**Lipid species in unstimulated mouse bone marrow-derived macrophages (1 to 254 of 508)**

Bone marrow cells from male C57BL/6J mice were differentiated into macrophages in culture and left unstimulated, with only a media change, for 48 h. Their lipids were extracted and measured by direct-infusion targeted mass spectrometry. The targeted panel covers phosphatidylcholine, phosphatidylethanolamine (including ether and plasmalogen forms), their lyso forms, sphingomyelin, ceramides, hexosylceramides, di- and triacylglycerols, cholesteryl esters and free fatty acids.

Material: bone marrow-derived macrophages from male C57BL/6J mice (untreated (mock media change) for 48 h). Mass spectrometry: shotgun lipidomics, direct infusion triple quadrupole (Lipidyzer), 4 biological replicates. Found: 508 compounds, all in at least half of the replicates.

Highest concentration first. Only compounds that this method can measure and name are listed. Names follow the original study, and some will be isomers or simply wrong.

PC 16:0/18:1; SM 18:1;O2/16:0; PE P-16:0/20:4; SM 18:1;O2/24:1; FA 16:0; PC 18:1/18:1; SM 18:1;O2/24:0; SM 18:1;O2/22:0; PE P-18:1/20:4; PC 16:0/16:0; PC 16:0/20:4; PE 18:0/20:4; PC 18:0/18:1; PE P-18:0/20:4; PC 16:0/16:1; FA 18:0; FA 18:1; PE 18:0/18:1; PE P-16:0/18:1; PC 18:1/20:4; PE P-16:0/22:4; PC 18:0/20:4; PC 18:1/16:1.
PE P-16:0/22:6: detected in 3 of 4; PC 16:0/18:2; PE 18:1/18:1; PE P-18:1/16:0; PE P-16:0/20:3: detected in 3 of 4; PC 16:0/20:3; PC 18:1/18:2; PE 16:0/18:1; PE 18:1/20:4; PC 16:0/22:5; PE P-18:1/18:1; SM 18:1;O2/18:0; PC 16:0/14:0; PE P-18:1/22:6: detected in 3 of 4; PC 16:0/18:0; FA 14:0; SM 18:1;O2/22:1; PE P-18:0/18:1; PE 18:0/22:6: detected in 3 of 4; PC 18:1/20:3; PE 18:0/20:3: detected in 3 of 4; FA 16:1; PC 18:0/18:2.
PC 14:0/18:1; PC 16:0/22:4; PE P-18:0/22:6: detected in 3 of 4; PC 18:0/20:3; HexCer with a 24:0 acyl chain; FA 17:0; PE P-18:0/22:4; PE P-16:0/20:1; SM 18:1;O2/20:0; PC 18:0/16:1; PE 18:0/22:4; FA 15:0; PE P-18:1/20:3: detected in 3 of 4; PE P-18:1/22:4; Cer 18:1;O2/24:1; PE 16:0/20:4; Cer 18:1;O2/24:0; FA 18:2; PE 18:0/18:2; FA 20:4; PC 16:0/22:6; PE P-16:0/20:2; PE P-18:0/20:3: detected in 3 of 4.
FA 12:0; PC 18:1/22:5; PE P-16:0/18:2; HexCer with a 22:0 acyl chain; PE O-16:0/20:4; LPE 18:0; PE 18:1/22:6: detected in 3 of 4; LPC 16:0; PE O-18:0/20:4; PC 18:0/22:5; PC 16:0/20:2; HexCer with a 24:1 acyl chain; PE P-18:0/16:0; Cer 18:1;O2/16:0; PE 18:1/16:1; PE 16:0/22:6: detected in 3 of 4; LPC 18:1; PC 18:1/22:6; PC 18:1/22:4; PE 18:1/18:2; PE 18:1/20:3: detected in 3 of 4; PC 15:0/18:1; PE P-16:0/16:0.
PE P-16:0/16:1; Cer 18:1;O2/22:0; PC 18:0/14:0; FA 22:5; PE 18:0/18:0; PC 18:2/16:1; PE P-18:0/18:2; FA 20:3; PC 14:0/16:1; HexCer 18:1;O2/16:0; PC 14:0/20:4; PC 18:0/22:4; PC 18:1/20:2; PE 18:1/22:4; PC 16:0/20:1; PE P-16:0/22:1; PC 18:2/20:4; FA 20:1; LPE 18:1; PE O-18:0/18:1; FA 22:0; CE 18:1; FA 24:1.
PC 18:0/22:6; PE P-18:1/18:2; PE 18:0/20:2; PE P-18:1/16:1; PE P-18:0/16:1; PC 17:0/18:1; FA 22:4; PE 16:0/22:4; LPC 18:0; PE P-16:0/22:2; FA 22:6; PE O-16:0/22:4; FA 24:0; PE O-16:0/18:1; PC 18:0/18:0; SM 18:1;O2/14:0; PE P-18:1/20:1; PE P-18:0/20:1; TG 18:1_34:1; FA 20:2; PE 17:0/18:1; PC 15:0/16:1; PC 18:1/20:1.
PE P-18:0/20:2; PE P-18:1/20:2; DG 16:0_18:1; PE 16:0/18:2; CE 16:0; PE 16:0/16:1; PC 18:0/20:2; PE 16:0/20:3: detected in 3 of 4; FA 22:1; TG 16:0_34:1; PE 18:1/20:2; FA 20:0; PE O-16:0/22:6: detected in 3 of 4; DG 18:1_20:4; PE O-18:0/22:4; PE 18:0/16:1; FA 14:1; PC 16:0/20:5; SM 18:1;O2/26:1; PE 18:2/20:4; PE 18:0/20:1; PE O-18:0/22:6: detected in 3 of 4; PE P-16:0/18:0.
PC 17:0/16:1; PC 14:0/20:3; PC 18:2/20:3; CE 20:4; TG 18:1_34:0; TG 18:0_34:1; LPE 16:0; TG 18:1_36:1; PE 18:2/16:1; PE 18:1/20:1; PE O-16:0/20:3: detected in 3 of 4; PC 14:0/18:2; PC 18:1/20:5: detected in 3 of 4; TG 18:1_32:0; TG 16:0_34:0; PE 17:0/20:4; TG 16:0_36:1; TG 18:1_36:2; PE O-18:0/16:0; PE O-18:0/20:3: detected in 3 of 4; DG 16:0_18:0; DG 18:1_18:1; TG 16:0_36:2.
DG 16:0_20:4; PE P-18:1/22:1; PE 18:0/16:0; LPE 20:4; FA 20:5; PC 18:2/18:2; DG 16:0_16:0; SM 18:1;O2/20:1; PE P-18:2/20:4; PE 18:0/17:0; PE 18:0/15:0; HexCer 18:1;O2/20:0; PC 20:0/18:1: detected in 3 of 4; TG 16:0_32:0; PE 16:0/20:2; PC 18:0/20:1: detected in 3 of 4; PE P-18:0/22:1; LPC 16:1; CE 18:2; PE P-18:1/18:0; PE 16:0/16:0; SM 18:1;O2/26:0; FA 18:3.
CE 20:3; TG 18:0_36:2; PC 16:0/18:3; PE 14:0/18:1; TG 18:0_34:0; Hex2Cer 24:0; PE P-18:0/18:0; Cer 18:0;O2/24:1; CE 16:1; TG 18:0_32:0; PC 17:0/20:4: detected in 2 of 4; TG 18:0_36:1; HexCer 18:1;O2/18:0; PE O-16:0/20:1; PC 18:0/20:0: detected in 3 of 4; PE 16:0/20:1; SM 18:1;O2/18:1; PE 18:1/14:1; PC 14:0/14:0; PE P-18:1/22:2; FA 22:2; PE O-18:0/18:2; Cer 18:0;O2/24:0.
PE P-16:1/18:1; Hex2Cer 16:0; PE P-18:0/22:2; DG 18:0_18:1; CE 18:0; HexCer with a 22:1 acyl chain; DG 18:1_22:4; DG 18:1_20:3: detected in 2 of 4; CE 22:4; LPC 20:4; LPE 16:1; Hex2Cer 24:1; PE O-18:0/16:1; Cer 18:0;O2/16:0; PE O-16:0/20:2; CE 22:5; Cer 18:1;O2/22:1; DG 18:1_18:2; LPE 20:3; PE O-16:0/16:0; PE O-16:0/18:2; TG 18:1_32:1; PE 16:0/14:0.
TG 18:1_36:0.

Palmitoyl-oleoyl PC, palmitoyl sphingomyelin and arachidonate-containing PE plasmalogens are among the most abundant species, and free palmitate also ranks high. Cholesteryl esters and triacylglycerols sit low in the ranking, as expected for resting macrophages not loaded with lipid. Phosphatidylinositol, phosphatidylserine and free cholesterol are outside the panel.